**Uncharacterized protein (PF3D7_1251400) in Plasmodium falciparum**

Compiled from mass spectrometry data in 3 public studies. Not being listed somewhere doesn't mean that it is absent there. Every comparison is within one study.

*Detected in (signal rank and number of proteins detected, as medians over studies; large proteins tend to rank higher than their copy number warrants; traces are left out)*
- cultured cells [#2200 of 3800 (2 studies, 2100 to 2300)]
- asexual blood stage (Plasmodium falciparum with Homo sapiens) [#2800 of 5900 (1 study)]
- gametocytes [#2900 of 4300 (1 study)]

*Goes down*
- Plasmodium falciparum gametocytes in cultured human red blood cells; GD1 knockout vs wild type, day 5: 1.9x (n=5)